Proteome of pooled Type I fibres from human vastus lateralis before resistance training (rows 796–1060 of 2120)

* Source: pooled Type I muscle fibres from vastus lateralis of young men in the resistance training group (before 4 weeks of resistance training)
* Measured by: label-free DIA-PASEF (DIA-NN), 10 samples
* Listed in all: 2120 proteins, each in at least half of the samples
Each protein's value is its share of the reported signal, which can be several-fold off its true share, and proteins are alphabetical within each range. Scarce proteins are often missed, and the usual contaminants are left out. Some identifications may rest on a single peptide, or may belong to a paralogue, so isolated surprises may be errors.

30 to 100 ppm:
* ACAA1, 3-ketoacyl-CoA thiolase, peroxisomal
* ACAD8, Isobutyryl-CoA dehydrogenase, mitochondrial
* ACSS1, Acetyl-coenzyme A synthetase 2-like, mitochondrial
* ACTN4, Alpha-actinin-4
* ACTR2, Actin-related protein 2
* ADH1B, All-trans-retinol dehydrogenase [NAD(+)] ADH1B
* ADIPOQ, Adiponectin
* AKR1A1, Aldo-keto reductase family 1 member A1
* ALDH3A2, Aldehyde dehydrogenase family 3 member A2
* ANK1, Ankyrin-1
* ANXA4, Annexin A4
* APOC1, Apolipoprotein C-I
* APOH, Beta-2-glycoprotein 1
* APOO, MICOS complex subunit MIC26
* ARL3, ADP-ribosylation factor-like protein 3
* ASPA, Aspartoacylase
* ATAD3A, ATPase family AAA domain-containing protein 3A
* ATPAF1, ATP synthase mitochondrial F1 complex assembly factor 1
* BCAP31, B-cell receptor-associated protein 31
* BCL2L13, Bcl-2-like protein 13
* BLVRB, Flavin reductase (NADPH)
* C11orf54, Ester hydrolase C11orf54
* C4A, Complement C4-A
* CA4, Carbonic anhydrase 4
* CAB39, Calcium-binding protein 39
* CACNA1S, Voltage-dependent L-type calcium channel subunit alpha-1S
* CAVIN4, Caveolae-associated protein 4
* CES2, Cocaine esterase
* CLIP1, CAP-Gly domain-containing linker protein 1
* CLNS1A, Methylosome subunit pICln
* CLTC, Clathrin heavy chain 1
* CLU, Clusterin
* CMPK1, UMP-CMP kinase
* CNDP2, Cytosolic non-specific dipeptidase
* COA3, Cytochrome c oxidase assembly factor 3 homolog, mitochondrial
* COA6, Cytochrome c oxidase assembly factor 6 homolog
* COL1A2, Collagen alpha-2(I) chain
* COL4A1, Collagen alpha-1(IV) chain
* COPS3, COP9 signalosome complex subunit 3
* COPS4, COP9 signalosome complex subunit 4
* COPS5, COP9 signalosome complex subunit 5
* COPS6, COP9 signalosome complex subunit 6
* COPS8, COP9 signalosome complex subunit 8
* CP, Ceruloplasmin
* CPA3, Mast cell carboxypeptidase A
* CPT1B, Carnitine O-palmitoyltransferase 1, muscle isoform
* CRKL, Crk-like protein
* CSRP1, Cysteine and glycine-rich protein 1
* CTBP1, C-terminal-binding protein 1
* CUL5, Cullin-5
* CYB5A, Cytochrome b5
* CZIB, CXXC motif containing zinc binding protein
* DAG1, Dystroglycan 1
* DBT, Lipoamide acyltransferase component of branched-chain alpha-keto acid dehydrogenase complex, mitochondrial
* DCXR, L-xylulose reductase
* DDX3Y, ATP-dependent RNA helicase DDX3Y
* DNPEP, Aspartyl aminopeptidase
* DNPH1, 5-hydroxymethyl-dUMP N-hydrolase
* DPYSL2, Dihydropyrimidinase-related protein 2
* DTNA, Dystrobrevin alpha
* DYNC1H1, Cytoplasmic dynein 1 heavy chain 1
* DYNLRB1, Dynein light chain roadblock-type 1
* EDF1, Endothelial differentiation-related factor 1
* EIF1, Eukaryotic translation initiation factor 1
* EIF3F, Eukaryotic translation initiation factor 3 subunit F
* EIF3K, Eukaryotic translation initiation factor 3 subunit K
* EIF4EBP1, Eukaryotic translation initiation factor 4E-binding protein 1
* EIF4G1, Eukaryotic translation initiation factor 4 gamma 1
* EMD, Emerin
* ENSA, Alpha-endosulfine
* EPDR1, Mammalian ependymin-related protein 1
* EPM2A, Laforin
* EPRS1, Bifunctional glutamate/proline--tRNA ligase
* ERAP1, Endoplasmic reticulum aminopeptidase 1
* ERLIN2, Erlin-2
* F2, Prothrombin
* FAH, Fumarylacetoacetase
* FAHD2A, Oxaloacetate tautomerase FAHD2A, mitochondrial
* FARSA, Phenylalanine--tRNA ligase alpha subunit
* FAU, Ubiquitin-like FUBI-ribosomal protein eS30 fusion protein
* FECH, Ferrochelatase, mitochondrial
* FGG, Fibrinogen gamma chain
* FLNA, Filamin-A
* FN1, Fibronectin
* FN3K, Fructosamine-3-kinase
* FTL, Ferritin light chain
* FYCO1, FYVE and coiled-coil domain-containing protein 1
* G3BP2, Ras GTPase-activating protein-binding protein 2
* GALM, Galactose mutarotase
* GCDH, Glutaryl-CoA dehydrogenase, mitochondrial
* GCLM, Glutamate--cysteine ligase regulatory subunit
* GET3, ATPase GET3
* GLRX, Glutaredoxin-1
* GNA11, Guanine nucleotide-binding protein subunit alpha-11
* GPX3, Glutathione peroxidase 3
* GPX4, Phospholipid hydroperoxide glutathione peroxidase GPX4
* GRPEL1, GrpE protein homolog 1, mitochondrial
* GSTK1, Glutathione S-transferase kappa 1
* HDDC2, 5'-deoxynucleotidase HDDC2
* HDHD2, Haloacid dehalogenase-like hydrolase domain-containing protein 2
* HNRNPA3, Heterogeneous nuclear ribonucleoprotein A3
* HNRNPD, Heterogeneous nuclear ribonucleoprotein D0
* HNRNPH1, Heterogeneous nuclear ribonucleoprotein H
* HNRNPK, Heterogeneous nuclear ribonucleoprotein K
* HOMER1, Homer protein homolog 1
* HSD17B12, Very-long-chain 3-oxoacyl-CoA reductase
* HSD17B8, (3R)-3-hydroxyacyl-CoA dehydrogenase
* HTRA2, Serine protease HTRA2, mitochondrial
* IDH3G, Isocitrate dehydrogenase [NAD] subunit gamma, mitochondrial
* IGHM, Immunoglobulin heavy constant mu
* ILK, Scaffold protein ILK
* IMPA2, Inositol monophosphatase 2
* IMPDH2, Inosine-5'-monophosphate dehydrogenase 2
* IQGAP1, Ras GTPase-activating-like protein IQGAP1
* ISOC1, Isochorismatase domain-containing protein 1
* ITGB1BP2, Integrin beta-1-binding protein 2
* ITIH2, Inter-alpha-trypsin inhibitor heavy chain H2
* JUP, Junction plakoglobin
* KARS1, Lysine--tRNA ligase
* KGD4, Alpha-ketoglutarate dehydrogenase component 4
* KIF5B, Kinesin-1 heavy chain
* KPNA3, Importin subunit alpha-4
* KYAT1, Kynurenine--oxoglutarate transaminase 1
* L2HGDH, L-2-hydroxyglutarate dehydrogenase, mitochondrial
* LANCL1, Glutathione S-transferase LANCL1
* LCMT1, Leucine carboxyl methyltransferase 1
* LETM1, Mitochondrial proton/calcium exchanger protein
* LMOD3, Leiomodin-3
* LONP1, Lon protease homolog, mitochondrial
* LRRC47, Leucine-rich repeat-containing protein 47
* LTF, Lactotransferrin
* MAP2K6, Dual specificity mitogen-activated protein kinase kinase 6
* MAP3K20, Mitogen-activated protein kinase kinase kinase 20
* MCTS1, Malignant T-cell-amplified sequence 1
* MICOS13, MICOS complex subunit MIC13
* MMRN2, Multimerin-2
* MMUT, Methylmalonyl-CoA mutase, mitochondrial
* MRPL39, Large ribosomal subunit protein mL39
* MRPL46, Large ribosomal subunit protein mL46
* MRPS23, Small ribosomal subunit protein mS23
* MSI2, RNA-binding protein Musashi homolog 2
* MT-ND2, NADH-ubiquinone oxidoreductase chain 2
* MTCH2, Mitochondrial carrier homolog 2
* MYH13, Myosin-13
* MYH14, Myosin-14
* MYPN, Myopalladin
* NAMPT, Nicotinamide phosphoribosyltransferase
* NAP1L1, Nucleosome assembly protein 1-like 1
* NDUFC1, NADH dehydrogenase [ubiquinone] 1 subunit C1, mitochondrial
* NEXN, Nexilin
* NFU1, NFU1 iron-sulfur cluster scaffold homolog, mitochondrial
* NIF3L1, NIF3-like protein 1
* NIT1, Deaminated glutathione amidase
* NIT2, Omega-amidase NIT2
* NOL3, Nucleolar protein 3
* NTMT1, N-terminal Xaa-Pro-Lys N-methyltransferase 1
* OPLAH, 5-oxoprolinase
* PABPC4, Polyadenylate-binding protein 4
* PACSIN3, Protein kinase C and casein kinase substrate in neurons protein 3
* PAFAH1B3, Platelet-activating factor acetylhydrolase IB subunit alpha1
* PAK2, Serine/threonine-protein kinase PAK 2
* PBXIP1, Pre-B-cell leukemia transcription factor-interacting protein 1
* PDAP1, 28 kDa heat- and acid-stable phosphoprotein
* PDCD6IP, Programmed cell death 6-interacting protein
* PDP1, [Pyruvate dehydrogenase [acetyl-transferring]]-phosphatase 1, mitochondrial
* PEA15, Astrocytic phosphoprotein PEA-15
* PFDN6, Prefoldin subunit 6
* PFKL, ATP-dependent 6-phosphofructokinase, liver type
* PGAM1, Phosphoglycerate mutase 1
* PGLS, 6-phosphogluconolactonase
* PHKA1, Phosphorylase b kinase regulatory subunit alpha, skeletal muscle isoform
* PLCD4, 1-phosphatidylinositol 4,5-bisphosphate phosphodiesterase delta-4
* PLIN2, Perilipin-2
* PLN, Phospholamban
* PNP, Purine nucleoside phosphorylase
* PNPO, Pyridoxine-5'-phosphate oxidase
* PPP1R12B, Protein phosphatase 1 regulatory subunit 12B
* PPP1R3A, Protein phosphatase 1 regulatory subunit 3A
* PPP1R7, Protein phosphatase 1 regulatory subunit 7
* PPP3CA, Protein phosphatase 3 catalytic subunit alpha
* PPP3CB, Serine/threonine-protein phosphatase 2B catalytic subunit beta isoform
* PPP5C, Serine/threonine-protein phosphatase 5
* PRELP, Prolargin
* PRKAB2, 5'-AMP-activated protein kinase subunit beta-2
* PRKCSH, Glucosidase 2 subunit beta
* PSMA2, Proteasome subunit alpha type-2
* PSMA7, Proteasome subunit alpha type-7
* PSMB2, Proteasome subunit beta type-2
* PSMB5, Proteasome subunit beta type-5
* PSMC1, 26S proteasome regulatory subunit 4
* PSMC2, 26S proteasome regulatory subunit 7
* PSMC4, 26S proteasome regulatory subunit 6B
* PSMC6, 26S proteasome regulatory subunit 10B
* PSMD1, 26S proteasome non-ATPase regulatory subunit 1
* PSMD6, 26S proteasome non-ATPase regulatory subunit 6
* PSMF1, Proteasome inhibitor PI31 subunit
* PTGES3, Prostaglandin E synthase 3
* PTMS, Parathymosin
* RAB11B, Ras-related protein Rab-11B
* RAB14, Ras-related protein Rab-14
* RBM3, RNA-binding protein 3
* RDH13, Retinol dehydrogenase 13
* RDX, Radixin
* REEP5, Receptor expression-enhancing protein 5
* RHOA, Transforming protein RhoA
* RMDN1, Regulator of microtubule dynamics protein 1
* RPL12, Large ribosomal subunit protein uL11
* RPL22, Large ribosomal subunit protein eL22
* RPL27, Large ribosomal subunit protein eL27
* RPL27A, Large ribosomal subunit protein uL15
* RPL5, Large ribosomal subunit protein uL18
* RPS16, Small ribosomal subunit protein uS9
* RPS19, Small ribosomal subunit protein eS19
* RPS25, Small ribosomal subunit protein eS25
* RPS28, Small ribosomal subunit protein eS28
* RPS4X, Small ribosomal subunit protein eS4, X isoform
* RPS6KA3, Ribosomal protein S6 kinase alpha-3
* RTN4, Reticulon-4
* RUVBL2, RuvB-like 2
* S100A11, Protein S100-A11
* S100A4, Protein S100-A4
* SCARB2, Lysosome membrane protein 2
* SCCPDH, Saccharopine dehydrogenase-like oxidoreductase
* SEPTIN2, Septin-2
* SEPTIN7, Septin-7
* SERPING1, Plasma protease C1 inhibitor
* SGCA, Alpha-sarcoglycan
* SGCD, Delta-sarcoglycan
* SGTA, Small glutamine-rich tetratricopeptide repeat-containing protein alpha
* SLC2A1, Solute carrier family 2, facilitated glucose transporter member 1
* SLC35A4, SLC35A4 upstream open reading frame protein
* SMIM20, Small integral membrane protein 20
* SPG7, Mitochondrial inner membrane m-AAA protease component paraplegin
* SPTA1, Spectrin alpha chain, erythrocytic 1
* SPTBN1, Spectrin beta chain, non-erythrocytic 1
* SQOR, Sulfide:quinone oxidoreductase, mitochondrial
* SSR1, Translocon-associated protein subunit alpha
* STAC3, SH3 and cysteine-rich domain-containing protein 3
* STOM, Stomatin
* SUMO2, Small ubiquitin-related modifier 2
* SURF1, Surfeit locus protein 1
* SYNPO2L, Synaptopodin 2-like protein
* TAGLN, Transgelin
* TBCA, Tubulin-specific chaperone A
* TCP1, T-complex protein 1 subunit alpha
* TIMM8A, Mitochondrial import inner membrane translocase subunit Tim8 A
* TLN1, Talin-1
* TMED10, Transmembrane emp24 domain-containing protein 10
* TMEM126A, Transmembrane protein 126A
* TMOD1, Tropomodulin-1
* TNS1, Tensin-1
* TRIM54, Tripartite motif-containing protein 54
* TUBA1B, Tubulin alpha-1B chain
* TXNRD1, Thioredoxin reductase 1, cytoplasmic
* UBA3, NEDD8-activating enzyme E1 catalytic subunit
* UBE2D4, Ubiquitin-conjugating enzyme E2 D4
* UBE2G1, Ubiquitin-conjugating enzyme E2 G1
* UFM1, Ubiquitin-fold modifier 1
* USP15, Ubiquitin carboxyl-terminal hydrolase 15
* USP5, Ubiquitin carboxyl-terminal hydrolase 5
* VAMP5, Vesicle-associated membrane protein 5
* WARS1, Tryptophan--tRNA ligase, cytoplasmic
* XPO1, Exportin-1
* YBX3, Y-box-binding protein 3
* YWHAQ, 14-3-3 protein theta